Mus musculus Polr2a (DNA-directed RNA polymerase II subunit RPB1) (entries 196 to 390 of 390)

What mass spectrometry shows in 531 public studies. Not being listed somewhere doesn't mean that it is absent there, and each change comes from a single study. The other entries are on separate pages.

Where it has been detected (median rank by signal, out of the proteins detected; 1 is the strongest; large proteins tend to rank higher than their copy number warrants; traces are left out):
- small intestine epithelium; #2000 of 4200 (2 studies, 2000 to 2100)
- cardiomyocytes; #2400 of 5800 (2 studies, 2200 to 2600)
- cecal submucosal edema; #1400 of 2100 (1 study)
- MIN6 cells; #2900 of 8300 (1 study)
- activated T cells; #1500 of 2300 (1 study)
- heart left ventricle; #2300 of 5100 (2 studies, 1800 to 2900)
- MII oocytes; #2400 of 5200 (2 studies, 1800 to 3000)
- kidney; #2500 of 5800 (16 studies, middle half 2200 to 3100)
- liver; #2500 of 5600 (50 studies, middle half 1800 to 3200)
- large intestine; #2800 of 7300 (1 study)
- pancreatic cancer cells; #2800 of 7100 (1 study)
- diaphragm; #2600 of 6100 (1 study)
- nucleus pulposus; #2200 of 4300 (1 study)
- thoracic aorta; #3000 of 7900 (1 study)
- stomach; #3000 of 7700 (3 studies, 2800 to 3900)
- gonadal white adipocytes; #3000 of 7600 (1 study)
- striatum; #2900 of 7200 (4 studies, 1500 to 4200)
- dorsal root ganglion; #3100 of 7900 (3 studies, 3000 to 3200)
- bone marrow-derived dendritic cells; #2000 of 3200 (1 study)
- peritoneal macrophages; #2900 of 6800 (1 study)
- hippocampus; #2600 of 5500 (11 studies, middle half 2100 to 2900)
- Purkinje cells; #1800 of 2600 (1 study)
- heart; #2600 of 5400 (8 studies, middle half 2300 to 3200)
- lens; #2000 of 3200 (1 study)
- circle of Willis; #2300 of 4000 (1 study)
- adipose tissue; #2900 of 6500 (1 study)
- mast cells; #2900 of 6600 (1 study)
- back skin; #2200 of 3600 (1 study)
- subcutaneous white adipose tissue; #3100 of 7100 (2 studies, 2900 to 3300)
- cultured microglia; #3100 of 7000 (1 study)
- forepaw; #2200 of 3500 (1 study)
- RAW264.7 cells (Mus musculus with Streptococcus suis); #2000 of 2800 (1 study)
- brain; #2900 of 6100 (21 studies, middle half 1900 to 3800)
- sciatic nerve; #3200 of 7000 (3 studies, 1700 to 3800)
- blood myeloid cells; #2900 of 6000 (1 study)
- reprogrammed hepatocytes; #2300 of 3800 (1 study)
- quadriceps muscle; #2400 of 4000 (1 study)
- dentate gyrus; #2600 of 4700 (1 study)
- brain endothelial cells; #2700 of 4900 (4 studies, 1700 to 3000)
- primary neurons; #3700 of 9200 (1 study)
- midbrain; #2800 of 5100 (1 study)
- intestine; #3500 of 7600 (3 studies, 1600 to 3600)
- pancreatic cancer organoids; #2900 of 5100 (1 study)
- gonadal adipose tissue; #3200 of 6400 (1 study)
- subcutaneous adipose tissue; #3800 of 8700 (1 study)
- kidney tubules; #3200 of 6100 (2 studies, 2600 to 3700)
- visceral adipose tissue; #3800 of 8700 (1 study)
- epididymal white adipose tissue; #3200 of 6100 (2 studies, 3100 to 3300)
- hippocampal neurons; #3700 of 8000 (1 study)
- pericytes; #3000 of 5000 (1 study)
- left atrium; #3100 of 5500 (1 study)
- prefrontal cortex; #3400 of 6300 (2 studies, 3400 to 3500)
- pancreas; #3900 of 7400 (2 studies, 3200 to 4600)
- right atrium; #3400 of 5500 (1 study)
- skeletal muscle; #3900 of 6500 (3 studies, 1600 to 4000)
- left ventricle; #3500 of 5200 (2 studies, 3200 to 3800)
- hypothalamus; #4100 of 6700 (4 studies, 3700 to 4400)

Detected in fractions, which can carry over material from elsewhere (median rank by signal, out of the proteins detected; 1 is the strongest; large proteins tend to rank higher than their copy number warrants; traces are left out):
- embryonic fibroblasts, chromatin gradient fraction 2; #66 of 1900 (1 study)
- liver, nucleus; #120 of 2800 (1 study)
- forebrain excitatory neurons, nucleus; #120 of 2100 (1 study)
- embryonic fibroblasts, chromatin gradient fraction 3; #80 of 990 (1 study)
- liver, pericentric heterochromatin; #120 of 2100 (1 study)
- brain, nucleus; #150 of 3100 (1 study)
- early differentiated embryonic stem cells, chromatin; #210 of 4200 (1 study)
- epiblast stem cells, chromatin; #250 of 4000 (1 study)
- SCLC cells, extracellular vesicles; #190 of 2300 (1 study)
- striatum, synaptic membranes; #220 of 3000 (1 study)
- embryonic stem cells, chromatin; #250 of 3400 (6 studies, 160 to 410)
- brain, pericentric heterochromatin; #230 of 2800 (1 study)
- pluripotent stem cells, chromatin; #330 of 5600 (1 study)
- RAW264.7 osteoclast-like cells, extracellular vesicles; #180 of 610 (1 study)
- embryonic stem cells, nucleus; #470 of 4200 (3 studies, 400 to 760)
- stem cells, chromatin; #500 of 4600 (1 study)
- embryonic stem cells, nuclear extract; #420 of 3200 (2 studies, 330 to 510)
- C2C12 cells, nucleus; #580 of 5800 (1 study)
- prefrontal cortex, synaptic membranes; #440 of 3100 (1 study)
- pachytene/diplotene/diakinesis spermatocytes, chromatin; #380 of 2000 (1 study)
- pancreas, soluble fraction; #580 of 4000 (1 study)
- induced regulatory T cells, cell surface; #490 of 2400 (1 study)
- neocortex, 80S ribosomes; #500 of 2200 (1 study)
- embryonic stem cells, cytosol; #680 of 3300 (1 study)
- embryonic stem cells, mitotic chromosomes; #690 of 3100 (1 study)
- pancreatic cancer cells, culture medium; #670 of 2800 (1 study)
- RAW264.7 cells, phagosomes; #700 of 2800 (1 study)
- iKras PDAC cells, RNA-bound proteins (OOPS interface); #720 of 2600 (1 study)
- retina outer nuclear layer, outer nuclear layer; #820 of 3200 (1 study)
- J774 macrophages, light membranes; #870 of 3100 (1 study)
- MH-S cells, extracellular vesicles; #1100 of 4300 (1 study)
- cerebral cortex, synaptoneurosomes; #1700 of 8600 (1 study)
- bone marrow, cytoplasm; #1700 of 7300 (1 study)
- heart left ventricle, soluble fraction; #1500 of 5500 (1 study)
- bone marrow, membranes; #2200 of 8500 (1 study)

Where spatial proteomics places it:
- nucleus; kidney, liver, RAW264.7 cells

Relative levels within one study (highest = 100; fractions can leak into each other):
- thymus 100, spleen 71, kidney 11
- blastocyst 100, morula 42, 8-cell embryo 31, 4-cell embryo 22, down to MII oocytes 17
- microglia 100, BV-2 cells 23, cultured microglia 21
- bone marrow 100, spleen 90, small intestine 72, lung 68, down to brain 41
- paw skin 100, sciatic nerve 36, dorsal root ganglion 14, dorsal spinal cord 8
- fractions of neural stem cells: nucleus 100, cytosol 46, whole 29
- cerebellum 100, olfactory bulb 72, septum 50, hippocampus 49, down to striatum 46
- fractions of 4T1 cells: small extracellular vesicles 100, large extracellular vesicles 42, 2800 g pellet 33, motile vesicles 28, down to blebbisomes 27

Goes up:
- DSS colitis day 80 vs healthy [decellularized extracellular matrix of colon from mice]: 1.8x (n=5)
- wild-type C. rodentium-attached cells (6 dpi) vs uninfected [EpCAM+ colonic epithelial cells sorted from distal colon of C57BL/6 mice]: 1.3x (n=3)
- CRM12 C. rodentium-attached cells (6 dpi) vs uninfected [EpCAM+ colonic epithelial cells sorted from distal colon of C57BL/6 mice]: 1.3x (n=3)
- Foxn1 overexpression vs GFP control, both in normoxia [cultured mouse keratinocytes co-cultured with dermal fibroblasts]: 2.3x
- Foxn1 overexpression vs GFP control, both in hypoxia [cultured mouse keratinocytes co-cultured with dermal fibroblasts]: 2x
- Neisseria OMVs (50 µg/mL, 24 h) vs PBS [mouse macrophages in culture]: 2.7x (n=3)

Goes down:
- LPS and IL-4 (24 h) vs naive [CD19+ B cells sorted from lymph nodes of adult C57BL/6 mice]: 1.5x (n=3)
- anti-CD40 + IL-4 (40 h) vs naive [B cells purified from lymph nodes of adult C57BL/6 mice]: 1.5x (n=3)
- anti-IgM + anti-CD40 (40 h) vs naive [B cells purified from lymph nodes of adult C57BL/6 mice]: 1.5x (n=3)
- day 4 neutrophils vs day 0 progenitors, control cells [neutrophils differentiated from mouse Hoxb8 cells for 4 days vs mouse Hoxb8 cell-derived progenitors, before differentiation]: 1.6x (n=3)
- GLP-1RA vs vehicle [hypothalamus of male diet-induced obese C57BL/6J mice]: 2.2x (n=5)
- GLP-1RA/tesaglitazar conjugate vs vehicle [hypothalamus of male diet-induced obese C57BL/6J mice]: 1.9x (n=5)
- 4 weeks vs 1 week of age [kidney of C57BL/6J mice]: 1.6x (n=10)
- ethanol vs untreated, in wild-type cells [mouse kidney medullary (KM) cells]: 1.8x (n=3)
- ethanol vs untreated, in Bbs4 knockout cells [mouse kidney medullary (KM) cells]: 1.9x (n=3)
- IL-4 vs untreated [cultured primary mouse mast cells]: 1.6x (n=4)
- IgE and IL-4 vs untreated [cultured primary mouse mast cells]: 2.2x (n=4)
- IL-4 and IL-33 vs untreated [cultured primary mouse mast cells]: 1.7x (n=4)
- IgE, IL-4 and IL-33 vs untreated [cultured primary mouse mast cells]: 1.7x (n=4)
- P0 vs E17 [neocortex lysate of CD-1 mice]: 1.6x (n=3)
- valinomycin vs vehicle [mouse NIH-3T3 fibroblasts]: 3.8x (n=3)
- valinomycin with oleic acid vs valinomycin alone [mouse NIH-3T3 fibroblasts]: 2.2x (n=3)
- postnatal day 15 vs day 10 [oocytes isolated from mouse ovaries]: 2.2x (n=6)
- IFN-γ activation vs resting [phagosomes isolated from RAW264.7 mouse macrophages]: 2.5x (n=3)
- Rho P23H/WT retinitis pigmentosa model vs wild type [retinas of adult C57BL/6J mice]: 1.6x (n=8)
- cold (5 °C) vs thermoneutral (30 °C), 3 weeks [subcutaneous white adipose tissue of male C57BL/6J mice]: 1.6x (n=5)

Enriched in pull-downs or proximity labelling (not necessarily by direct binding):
- poly-dG pull-down vs poly-dA pull-down [biotin-poly-dG (15-mer) pull-downs from brain lysate of 16-week-old C57BL/6J mice vs biotin-poly-dA (15-mer) pull-downs from brain lysate of 16-week-old C57BL/6J mice]: 6.8x (n=2)
- ATG7(2) pull-down vs empty vector pull-down [anti-FLAG pull-downs from Atg7 knockout mouse embryonic fibroblasts]: 3.1x (n=3)
- EdU pulse vs DMSO control, harvested immediately [streptavidin pull-downs of EdU-labelled DNA-bound proteins from murine polyomavirus-infected C57 mouse embryonic fibroblasts]: 8.5x (n=5)
- FLAG-Eif4a2 isoform 1 pull-down vs empty FLAG vector [anti-FLAG pull-downs from Eif4a2-knockout mouse embryonic stem cells]: 2.4x (n=3)
- FLAG-Eif4a2 PTC pull-down vs empty FLAG vector [anti-FLAG pull-downs from Eif4a2-knockout mouse embryonic stem cells]: 12x (n=3)
- anti-RNAPII pull-down vs IgG control, DMSO-treated cells [immunoprecipitates from mouse DPY30-mAID embryonic stem cells]: 47x (n=3)
- anti-RNAPII pull-down vs IgG control, auxin-treated cells (8 h) [immunoprecipitates from mouse DPY30-mAID embryonic stem cells]: 47x (n=3)
- EU-labelled vs no-EU control, 0 h of NANOG degradation [EU-RNA click-chemistry pull-downs from mouse embryonic stem cells]: 3.8x (n=3)
- HRP-coated E. coli phagosome labeling vs unlabeled E. coli control [phagosome lumen proximity-labeling pull-downs from immortalized mouse bone marrow-derived macrophages]: 2.8x (n=3)
- GR ChIP vs IgG ChIP, low-fat diet [anti-GR chromatin pull-downs from liver of mice on a low-fat diet vs anti-IgG chromatin pull-downs from liver of mice on a low-fat diet]: quantified only in LF GR (n=3)
- GR ChIP vs IgG ChIP, high-fat diet [anti-GR chromatin pull-downs from liver of mice on a high-fat diet vs anti-IgG chromatin pull-downs from liver of mice on a high-fat diet]: quantified only in HF GR (n=3)
- anti-PER2 immunoprecipitation from wild-type vs Per1/2 knockout extract [immunoprecipitates from liver nuclear extracts of mice]: 2.1x (n=2)
- pSer2-RNAPII pull-down vs IgG control [anti-pSer2-RNAPII immunoprecipitates from mouse embryonic fibroblasts vs anti-IgG control immunoprecipitates from mouse embryonic fibroblasts]: 190x (n=3)
- 3XFLAG-YAP pull-down vs 3XFLAG-Ruby pull-down [anti-FLAG pull-downs from conditionally immortalized mouse podocytes (hsMPs) expressing 3XFLAG-tagged protein]: quantified only in YAP bait (n=5)
- poly(A:U) vs poly(U) [nucleic acid affinity pull-downs from lysates of mouse RAW 264.7 macrophages]: 58x (n=4)
- double-stranded ISD vs single-stranded ISD DNA [nucleic acid affinity pull-downs from lysates of mouse RAW 264.7 macrophages]: 24x (n=4)

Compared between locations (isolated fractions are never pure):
- MoVes vs small EVs [extracellular vesicles from mouse 4T1 breast cancer cells]: 3.1x lower (n=3)
- MoVes vs large EVs [extracellular vesicles from mouse 4T1 breast cancer cells]: 1.7x lower (n=3)
- brain capillary fraction vs whole brain lysate [Mus musculus]: 3.1x higher (n=4)
- cerebellum vs frontal cortex [Mus musculus]: 1.9x higher (n=8)
- GFP-positive interneurons vs GFP-negative cells, both sham [Mus musculus]: 1.5x higher (n=6)
- dentate gyrus granule cells vs CA pyramidal cells [Mus musculus]: 4.2x higher (n=2)
- dorsal spinal cord vs dorsal root ganglia [Mus musculus]: 1.8x lower (n=6)
- kidney vs brain [Mus musculus]: 1.5x higher (n=2)
- kidney vs liver, ZT4 [Mus musculus nuclear extract]: 1.7x lower (n=3)
- liver vs brain [Mus musculus]: 1.3x higher (n=2)
- lung vs liver, ZT7 [Mus musculus nuclear extract]: 1.7x lower (n=3)
- nucleus vs whole cell input [mouse neural stem cells]: 3.2x higher (n=4)
- nucleus vs cytosol [mouse neural stem cells]: 1.9x higher (n=4)
- outer nuclear layer vs photoreceptor segments, in control mice [Mus musculus]: 1.6x higher (n=6)
- exosomes vs parental cell lysate [Mus musculus T-cell blasts]: 2.3x lower (n=3)

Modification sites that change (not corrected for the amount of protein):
- S1815 phosphorylation (P08775): EPO vs untreated, wild-type JAK2 [mouse Ba/F3 pro-B cells expressing JAK2]: quantified only in WT EPO (n=4)
- S1815 phosphorylation (P08775): norepinephrine (30 min) vs untreated [isolated pancreatic islets of mice]: 1.3x higher (n=3)
- S1821 phosphorylation (P08775): JAK2 V617F vs wild-type JAK2, both untreated [mouse Ba/F3 pro-B cells expressing JAK2]: 2.2x lower (n=4)
- S1833 phosphorylation (P08775): 30 min of epiblast-like cell induction vs untreated [mouse embryonic stem cells (E14TG2a) differentiated towards epiblast-like cells]: 4.2x higher (n=4)
- S1833 phosphorylation (P08775): 24 h of epiblast-like cell induction vs untreated [mouse embryonic stem cells (E14TG2a) differentiated towards epiblast-like cells]: 6.7x higher (n=4)
- S1836 phosphorylation (P08775): chronic insulin vs untreated, both insulin-stimulated [mouse 3T3-L1 adipocytes differentiated in culture]: 1.5x lower (n=4)
- S1836 phosphorylation (P08775): JAK2 V617F vs wild-type JAK2, both untreated [mouse Ba/F3 pro-B cells expressing JAK2]: 1.7x lower (n=4)
- S1836 phosphorylation (P08775): day 3 vs day 1 after plating, Erk1 R84H [mouse NIH3T3 cell clones stably expressing human Erk1]: 2.5x lower (n=3)
- S1836 phosphorylation (P08775): BVD-523 vs no inhibitor, Erk1 R84S, day 3 [mouse NIH3T3 cell clones stably expressing human Erk1]: 2.3x lower (n=3)
- S1845 phosphorylation (P08775): JAK2 V617F vs wild-type JAK2, both untreated [mouse Ba/F3 pro-B cells expressing JAK2]: quantified only in WT untreated (n=4)
- S1845 phosphorylation (P08775): EPO vs untreated, wild-type JAK2 [mouse Ba/F3 pro-B cells expressing JAK2]: quantified only in WT untreated (n=4)
- S1847 phosphorylation (P08775): JAK2 V617F vs wild-type JAK2, both untreated [mouse Ba/F3 pro-B cells expressing JAK2]: 5.6x lower (n=4)
- S1857 phosphorylation (P08775): JAK2 V617F vs wild-type JAK2, both untreated [mouse Ba/F3 pro-B cells expressing JAK2]: 3.4x lower (n=4)
- S1857 phosphorylation (P08775): 72 h of epiblast-like cell induction vs untreated [mouse embryonic stem cells (E14TG2a) differentiated towards epiblast-like cells]: 3.3x lower (n=4)
- S1861 phosphorylation (P08775): ruxolitinib and EPO vs EPO alone, wild-type JAK2 [mouse Ba/F3 pro-B cells expressing JAK2]: 1.6x higher (n=4)
- S1861 phosphorylation (P08775): Ybx1 shRNA knockdown vs non-targeting shRNA [mouse Ba/F3 pro-B cells expressing JAK2 V617F]: quantified only in Ybx1 knockdown (n=4)
- S1871 phosphorylation (P08775): JAK2 V617F vs wild-type JAK2, both untreated [mouse Ba/F3 pro-B cells expressing JAK2]: 2.7x lower (n=4)
- S1875 phosphorylation (P08775): Ybx1 shRNA knockdown vs non-targeting shRNA [mouse Ba/F3 pro-B cells expressing JAK2 V617F]: 4.8x higher (n=4)
- S1875 phosphorylation (P08775): 30 min of epiblast-like cell induction vs untreated [mouse embryonic stem cells (E14TG2a) differentiated towards epiblast-like cells]: 7x lower (n=4)
- S1882 phosphorylation (P08775): JAK2 V617F vs wild-type JAK2, both untreated [mouse Ba/F3 pro-B cells expressing JAK2]: quantified only in WT untreated (n=4)
- S1892 phosphorylation (P08775): JAK2 V617F vs wild-type JAK2, both untreated [mouse Ba/F3 pro-B cells expressing JAK2]: 1.5x higher (n=4)
- S1896 phosphorylation (P08775): insulin (100 nM, 10 min) vs no insulin, in MPQ-treated cells [mouse 3T3-L1 adipocytes differentiated in culture]: 6.9x higher (n=4)
- S1896 phosphorylation (P08775): ruxolitinib and EPO vs EPO alone, wild-type JAK2 [mouse Ba/F3 pro-B cells expressing JAK2]: 6.1x higher (n=4)
- S1899 phosphorylation (P08775): ruxolitinib and EPO vs EPO alone, wild-type JAK2 [mouse Ba/F3 pro-B cells expressing JAK2]: 1.6x higher (n=4)
- S1906 phosphorylation (P08775): JAK2 V617F vs wild-type JAK2, both untreated [mouse Ba/F3 pro-B cells expressing JAK2]: 1.5x higher (n=4)
- S1910 phosphorylation (P08775): 32 °C vs 37 °C, both in 350 mOsm/l medium [quiescent primary lung fibroblasts from mice, grown to confluence in culture]: 1.4x higher (n=2)
- S1913 phosphorylation (P08775): day 3 vs day 1 after plating, Erk1 R84H [mouse NIH3T3 cell clones stably expressing human Erk1]: 2.7x lower (n=3)
- S217 phosphorylation (P08775): 32 °C vs 37 °C, both in 350 mOsm/l medium [quiescent primary lung fibroblasts from mice, grown to confluence in culture]: 3.1x lower (n=2)
- T1854 phosphorylation (P08775): insulin (100 nM, 10 min) vs no insulin, in control cells [mouse 3T3-L1 adipocytes differentiated in culture]: 4.1x higher (n=6)
- T1854 phosphorylation (P08775): antimycin A vs untreated, both insulin-stimulated [mouse 3T3-L1 adipocytes differentiated in culture]: 11x lower (n=4)
- T1903 phosphorylation (P08775): EPO vs untreated, wild-type JAK2 [mouse Ba/F3 pro-B cells expressing JAK2]: quantified only in WT untreated (n=4)
- T1903 phosphorylation (P08775): ruxolitinib and EPO vs EPO alone, wild-type JAK2 [mouse Ba/F3 pro-B cells expressing JAK2]: quantified only in WT RUX+EPO (n=4)
- T1912 phosphorylation (P08775): JAK2 V617F vs wild-type JAK2, both untreated [mouse Ba/F3 pro-B cells expressing JAK2]: quantified only in V617F untreated (n=4)
- T1912 phosphorylation (P08775): Ybx1 shRNA knockdown vs non-targeting shRNA [mouse Ba/F3 pro-B cells expressing JAK2 V617F]: 7.1x lower (n=4)
- T1915 phosphorylation (P08775): antimycin A vs untreated, both insulin-stimulated [mouse 3T3-L1 adipocytes differentiated in culture]: 4.3x lower (n=4)
- Y1867 phosphorylation (P08775): JAK2 V617F vs wild-type JAK2, both untreated [mouse Ba/F3 pro-B cells expressing JAK2]: 2.2x higher (n=4)
- Y1867 phosphorylation (P08775): MEK inhibitor vs DMSO [mouse Ba/F3 pro-B cells expressing JAK2 V617F]: quantified only in DMSO (n=4)